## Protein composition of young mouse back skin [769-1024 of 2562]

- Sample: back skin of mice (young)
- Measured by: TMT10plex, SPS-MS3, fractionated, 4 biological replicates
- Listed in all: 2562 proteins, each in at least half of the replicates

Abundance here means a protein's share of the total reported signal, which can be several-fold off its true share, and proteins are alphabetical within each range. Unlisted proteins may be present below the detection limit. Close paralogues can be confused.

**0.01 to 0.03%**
Gene	Accession	Protein
Abcd3	P55096	ATP-binding cassette sub-family D member 3
Acaa1a/Acaa1b	Q921H8	3-ketoacyl-CoA thiolase A, peroxisomal
Acacb	E9Q4Z2	Acetyl-CoA carboxylase 2
Acad9	Q8JZN5	Complex I assembly factor ACAD9, mitochondrial
Acin1	Q9JIX8	Apoptotic chromatin condensation inducer in the nucleus
Acot2/Acot1	Q9QYR9	Acyl-coenzyme A thioesterase 2, mitochondrial
Acsl1	P41216	Long-chain-fatty-acid--CoA ligase 1
Acsl4	Q9QUJ7	Long-chain-fatty-acid--CoA ligase 4
Actn3	O88990	Alpha-actinin-3
Add1	Q9QYC0	Alpha-adducin
Add3	Q9QYB5	Gamma-adducin
Adipoq	Q60994	Adiponectin
Afdn	Q9QZQ1	Afadin
Agrn	A2ASQ1	Agrin
Aifm1	Q9Z0X1	Apoptosis-inducing factor 1, mitochondrial
Aimp1	P31230	Aminoacyl tRNA synthase complex-interacting multifunctional protein 1
Ak2	Q9WTP6	Adenylate kinase 2, mitochondrial
Alox12e	P55249	Polyunsaturated fatty acid (12S)/(13S)-lipoxygenase, epidermal-type
Angptl2	Q9R045	Angiopoietin-related protein 2
Anxa3	O35639	Annexin A3
Ap1b1	O35643	AP-1 complex subunit beta-1
Apmap	Q9D7N9	Adipocyte plasma membrane-associated protein
Aprt	P08030	Adenine phosphoribosyltransferase
Arcn1	Q5XJY5	Coatomer subunit delta
Arpc3	Q9JM76	Actin-related protein 2/3 complex subunit 3
Arpc4	P59999	Actin-related protein 2/3 complex subunit 4
Ass1	P16460	Argininosuccinate synthase
Atp5me	Q06185	ATP synthase F(0) complex subunit e, mitochondrial
Atp5pf	P97450	ATP synthase peripheral stalk subunit F6, mitochondrial
Azgp1	Q64726	Zinc-alpha-2-glycoprotein
Bcam	Q9R069	Basal cell adhesion molecule
Btf3	Q64152	Transcription factor BTF3
C1qtnf3	Q9ES30	Complement C1q tumor necrosis factor-related protein 3
C7	D3YXF5	Complement component C7
C9	P06683	Complement component C9
Casq1	O09165	Calsequestrin-1
Cast	P51125	Calpastatin
Cct4	P80315	T-complex protein 1 subunit delta
Cdc37	Q61081	Hsp90 co-chaperone Cdc37
Cdh1	P09803	Cadherin-1
Cdh13	Q9WTR5	Cadherin-13
Cenpv	Q9CXS4	Centromere protein V
Cfb	P04186	Complement factor B
Clec11a	O88200	C-type lectin domain family 11 member A
Clic4	Q9QYB1	Chloride intracellular channel protein 4
Clta	O08585	Clathrin light chain A
Clu	Q06890	Clusterin
Cnn1	Q08091	Calponin-1
Col15a1	O35206	Collagen alpha-1(XV) chain
Col16a1	Q8BLX7	Collagen alpha-1(XVI) chain
Col18a1	P39061	Collagen alpha-1(XVIII) chain
Col4a1	P02463	Collagen alpha-1(IV) chain
Col6a5	A6H584	Collagen alpha-5(VI) chain
Cope	O89079	Coatomer subunit epsilon
Cops2	P61202	COP9 signalosome complex subunit 2
Cpne1	Q8C166	Copine-1
Cpne3	Q8BT60	Copine-3
Crabp1	P62965	Cellular retinoic acid-binding protein 1
Crat	P47934	Carnitine O-acetyltransferase
Cspg4	Q8VHY0	Chondroitin sulfate proteoglycan 4
Cst3	P21460	Cystatin-C
Cstb	Q62426	Cystatin-B
Cthrc1	Q9D1D6	Collagen triple helix repeat-containing protein 1
Ddah1	Q9CWS0	N(G),N(G)-dimethylarginine dimethylaminohydrolase 1
Ddah2	Q99LD8	Putative hydrolase DDAH2
Ddi2	A2ADY9	Protein DDI1 homolog 2
Ddost	O54734	Dolichyl-diphosphooligosaccharide--protein glycosyltransferase 48 kDa subunit
Ddx21	Q9JIK5	Nucleolar RNA helicase 2
Dhrs4	Q99LB2	Dehydrogenase/reductase SDR family member 4
Dlat	Q8BMF4	Dihydrolipoyllysine-residue acetyltransferase component of pyruvate dehydrogenase complex, mitochondrial
Dlst	Q9D2G2	Dihydrolipoyllysine-residue succinyltransferase component of 2-oxoglutarate dehydrogenase complex, mitochondrial
Dmd	P11531	Dystrophin
Dnaja2	Q9QYJ0	DnaJ homolog subfamily A member 2
Dnpep	Q9Z2W0	Aspartyl aminopeptidase
Dpp3	Q99KK7	Dipeptidyl peptidase 3
Dsc1	P55849	Desmocollin-1
Dsc2	P55292	Desmocollin-2
Eci1	P42125	Enoyl-CoA delta isomerase 1, mitochondrial
Efemp1	Q8BPB5	EGF-containing fibulin-like extracellular matrix protein 1
Eif1b/Eif1	Q9CXU9	Eukaryotic translation initiation factor 1b
Eif4g1	Q6NZJ6	Eukaryotic translation initiation factor 4 gamma 1
Eif5	P59325	Eukaryotic translation initiation factor 5
Elavl1	P70372	ELAV-like protein 1
Eloc	P83940	Elongin-C
Eml2	Q7TNG5	Echinoderm microtubule-associated protein-like 2
Entpd1	P55772	Ectonucleoside triphosphate diphosphohydrolase 1
Epb41l2	O70318	Band 4.1-like protein 2
Erp29	P57759	Endoplasmic reticulum resident protein 29
Etf1	Q8BWY3	Eukaryotic peptide chain release factor subunit 1
Ewsr1	Q61545	RNA-binding protein EWS
Ezr	P26040	Ezrin
Far2	Q7TNT2	Fatty acyl-CoA reductase 2
Fbl	P35550	rRNA 2'-O-methyltransferase fibrillarin
Fkbp10	Q61576	Peptidyl-prolyl cis-trans isomerase FKBP10
Fmod	P50608	Fibromodulin
Fus	P56959	RNA-binding protein FUS
Gar1	Q9CY66	H/ACA ribonucleoprotein complex subunit 1
Gars1	Q9CZD3	Glycine--tRNA ligase
Gatd3	Q9D172	Glutamine amidotransferase-like class 1 domain-containing protein 3, mitochondrial
Gcat	O88986	2-amino-3-ketobutyrate coenzyme A ligase, mitochondrial
Glb1	P23780	Beta-galactosidase
Glg1	Q61543	Golgi apparatus protein 1
Glrx	Q9QUH0	Glutaredoxin-1
Gng12	Q9DAS9	Guanine nucleotide-binding protein G(I)/G(S)/G(O) subunit gamma-12
Got1	P05201	Aspartate aminotransferase, cytoplasmic
Gpd2	Q64521	Glycerol-3-phosphate dehydrogenase, mitochondrial
Grn	P28798	Progranulin
Gsdma	Q9EST1	Gasdermin-A
Gsto1	O09131	Glutathione S-transferase omega-1
H2-Aa	P14438	H-2 class II histocompatibility antigen, A-U alpha chain
H2-K1	P01901	H-2 class I histocompatibility antigen, K-B alpha chain
H2bu2/H2bc26/H2bc21	Q9D2U9	H2B.U histone 2
Hcfc1	Q61191	Host cell factor 1
Hibadh	Q99L13	3-hydroxyisobutyrate dehydrogenase, mitochondrial
Hint1	P70349	Adenosine 5'-monophosphoramidase HINT1
Hnrnpf	Q9Z2X1	Heterogeneous nuclear ribonucleoprotein F
Hnrnpll	Q921F4	Heterogeneous nuclear ribonucleoprotein L-like
Hnrnpr	Q8VHM5	Heterogeneous nuclear ribonucleoprotein Q
Hnrnpul1	Q8VDM6	Heterogeneous nuclear ribonucleoprotein U-like protein 1
Hspa2	P17156	Heat shock-related 70 kDa protein 2
Idh3b	Q91VA7	Isocitrate dehydrogenase [NAD] subunit, mitochondrial
Idh3g	P70404	Isocitrate dehydrogenase [NAD] subunit gamma 1, mitochondrial
Ifi211/Ifi205a	P0DOV1	Interferon-activable protein 211
Ighg2c	P01864	Ig gamma-2A chain C region secreted form
Igkv5-39	A0A075B5M7	Immunoglobulin kappa variable 5-39
Ilf3	Q9Z1X4	Interleukin enhancer-binding factor 3
Inhca	Q9DBD0	Inhibitor of carbonic anhydrase
Itgb2	P11835	Integrin beta-2
Itpr3	P70227	Inositol 1,4,5-trisphosphate-gated calcium channel ITPR3
Kars1	Q99MN1	Lysine--tRNA ligase
Krt24	A1L317	Keratin, type I cytoskeletal 24
Krt39	Q6IFX4	Keratin, type I cytoskeletal 39
Krt73	Q6NXH9	Keratin, type II cytoskeletal 73
Krtap13-1	Q8K198	Keratin-associated protein
Krtap19-5	O08632	Keratin-associated protein 19-5
Krtap7-1	Q9D3I6	Keratin-associated protein 7-1
Lars1	Q8BMJ2	Leucine--tRNA ligase, cytoplasmic
Lonp1	Q8CGK3	Lon protease homolog, mitochondrial
Lrpprc	Q6PB66	Leucine-rich PPR motif-containing protein, mitochondrial
Lrrc59	Q922Q8	Leucine-rich repeat-containing protein 59
Lypla1	P97823	Acyl-protein thioesterase 1
Magohb/Magoh	Q9CQL1	Protein mago nashi homolog 2
Map1b	P14873	Microtubule-associated protein 1B
Mapk3	Q63844	Mitogen-activated protein kinase 3
Mb	P04247	Myoglobin
Mbp	P04370	Myelin basic protein
Me1	P06801	NADP-dependent malic enzyme
Mfap2	P55002	Microfibrillar-associated protein 2
Mfap4	Q9D1H9	Microfibril-associated glycoprotein 4
Mfge8	P21956	Lactadherin
Mmp3	P28862	Stromelysin-1
Mtap	Q9CQ65	S-methyl-5'-thioadenosine phosphorylase
Myh10	Q61879	Myosin-10
Myl9	Q9CQ19	Myosin regulatory light polypeptide 9
Nap1l4	Q78ZA7	Nucleosome assembly protein 1-like 4
Napa	Q9DB05	Alpha-soluble NSF attachment protein
Ndufa4	Q62425	Cytochrome c oxidase subunit NDUFA4
Ndufb10	Q9DCS9	NADH dehydrogenase [ubiquinone] 1 beta subcomplex subunit 10
Ndufs2	Q91WD5	NADH dehydrogenase [ubiquinone] iron-sulfur protein 2, mitochondrial
Ndufs3	Q9DCT2	NADH dehydrogenase [ubiquinone] iron-sulfur protein 3, mitochondrial
Ndufs6	P52503	NADH dehydrogenase [ubiquinone] iron-sulfur protein 6, mitochondrial
Ndufv2	Q9D6J6	NADH dehydrogenase [ubiquinone] flavoprotein 2, mitochondrial
Niban1	Q3UW53	Protein Niban 1
Nid2	O88322	Nidogen-2
Nit2	Q9JHW2	Omega-amidase NIT2
Nop58	Q6DFW4	Nucleolar protein 58
Nsf	P46460	Vesicle-fusing ATPase
Nsfl1c	Q9CZ44	NSFL1 cofactor p47
Pacsin2	Q9WVE8	Protein kinase C and casein kinase substrate in neurons protein 2
Pafah1b1	P63005	Platelet-activating factor acetylhydrolase IB subunit beta
Papln	Q9EPX2	Papilin
Pcca	Q91ZA3	Propionyl-CoA carboxylase alpha chain, mitochondrial
Pcyox1	Q9CQF9	Prenylcysteine oxidase 1
Pdha1	P35486	Pyruvate dehydrogenase E1 component subunit alpha, somatic form, mitochondrial
Pdia5	Q921X9	Protein disulfide-isomerase A5
Pdlim7	Q3TJD7	PDZ and LIM domain protein 7
Pea15	Q62048	Astrocytic phosphoprotein PEA-15
Pgls	Q9CQ60	6-phosphogluconolactonase
Pgrmc1	O55022	Membrane-associated progesterone receptor component 1
Pitpna	P53810	Phosphatidylinositol transfer protein alpha isoform
Plcd1	Q8R3B1	1-phosphatidylinositol 4,5-bisphosphate phosphodiesterase delta-1
Por	P37040	NADPH--cytochrome P450 reductase
Ppid	Q9CR16	Peptidyl-prolyl cis-trans isomerase D
Ppp2ca	P63330	Serine/threonine-protein phosphatase 2A catalytic subunit alpha isoform
Prkar2a	P12367	cAMP-dependent protein kinase type II-alpha regulatory subunit
Prkcd	P28867	Protein kinase C delta type
Prkcsh	O08795	Glucosidase 2 subunit beta
Prpf8	Q99PV0	Pre-mRNA-processing-splicing factor 8
Prx	O55103	Periaxin
Prxl2a	Q9CYH2	Peroxiredoxin-like 2A
Psapl1	Q8C1C1	Proactivator polypeptide-like 1
Psma7	Q9Z2U0	Proteasome subunit alpha type-7
Psmc6	P62334	26S proteasome regulatory subunit 10B
Psmd1	Q3TXS7	26S proteasome non-ATPase regulatory subunit 1
Psmd3	P14685	26S proteasome non-ATPase regulatory subunit 3
Psme1	P97371	Proteasome activator complex subunit 1
Ptges3	Q9R0Q7	Prostaglandin E synthase 3
Ptgr1	Q91YR9	Prostaglandin reductase 1
Pygm	Q9WUB3	Glycogen phosphorylase, muscle form
Qars1	Q8BML9	Glutamine--tRNA ligase
Rab10	P61027	Ras-related protein Rab-10
Rab21	P35282	Ras-related protein Rab-21
Rab5a	Q9CQD1	Ras-related protein Rab-5A
Rab6a	P35279	Ras-related protein Rab-6A
Rab8a	P55258	Ras-related protein Rab-8A
Ranbp1	P34022	Ran-specific GTPase-activating protein
Rars1	Q9D0I9	Arginine--tRNA ligase, cytoplasmic
Rcn1	Q05186	Reticulocalbin-1
Rdx	P26043	Radixin
Rnase4	Q9JJH1	Ribonuclease 4
Rpl10a	P53026	Large ribosomal subunit protein uL1
Rpl22	P67984	Large ribosomal subunit protein eL22
Rpl24	Q8BP67	Large ribosomal subunit protein eL24
Rpl30	P62889	Large ribosomal subunit protein eL30
Rpn2	Q9DBG6	Dolichyl-diphosphooligosaccharide--protein glycosyltransferase subunit 2
Rps14	P62264	Small ribosomal subunit protein uS11
Rps25	P62852	Small ribosomal subunit protein eS25
Rsu1	Q01730	Ras suppressor protein 1
S100a16	Q9D708	Protein S100-A16
Sars1	P26638	Serine--tRNA ligase, cytoplasmic
Septin11	Q8C1B7	Septin-11
Septin2	P42208	Septin-2
Serbp1	Q9CY58	SERPINE1 mRNA-binding protein 1
Serpina6	Q06770	Corticosteroid-binding globulin
Serpind1	P49182	Heparin cofactor 2
Sgpl1	Q8R0X7	Sphingosine-1-phosphate lyase 1
Sh3bgrl	Q9JJU8	Adapter Sh3bgrl
Slc27a4	Q91VE0	Long-chain fatty acid transport protein 4
Smc1a	Q9CU62	Structural maintenance of chromosomes protein 1A
Sncg	Q9Z0F7	Gamma-synuclein
Sparc	P07214	SPARC
Sptbn2	Q68FG2	Spectrin beta chain
Sri	Q6P069	Sorcin
Srp54	P14576	Signal recognition particle subunit SRP54
Srrt	Q99MR6	Serrate RNA effector molecule homolog
Stat1	P42225	Signal transducer and activator of transcription 1
Stfa1	P35175	Stefin-1
Stim1	P70302	Stromal interaction molecule 1
Stk24/Stk26	Q99KH8	Serine/threonine-protein kinase 24
Sub1	P11031	Activated RNA polymerase II transcriptional coactivator p15
Suclg2	Q9Z2I8	Succinate--CoA ligase [GDP-forming] subunit beta, mitochondrial
Syne2	Q6ZWQ0	Nesprin-2
Tns1	E9Q0S6	Tensin-1
Tollip	Q9QZ06	Toll-interacting protein
Tpd52	Q62393	Tumor protein D52
U2af2	P26369	Splicing factor U2AF 65 kDa subunit
Ube2v1/Ube2v2	Q9CZY3	Ubiquitin-conjugating enzyme E2 variant 1
Ubqln1	Q8R317	Ubiquilin-1
Ugp2	Q91ZJ5	UTP--glucose-1-phosphate uridylyltransferase
Uqcrfs1	Q9CR68	Cytochrome b-c1 complex subunit Rieske, mitochondrial
Uso1	Q9Z1Z0	General vesicular transport factor p115
Usp5	P56399	Ubiquitin carboxyl-terminal hydrolase 5
Vapb	Q9QY76	Vesicle-associated membrane protein-associated protein B
Vps29	Q9QZ88	Vacuolar protein sorting-associated protein 29
Vps35	Q9EQH3	Vacuolar protein sorting-associated protein 35
Ybx1/Ybx2/Ybx3	P62960	Y-box-binding protein 1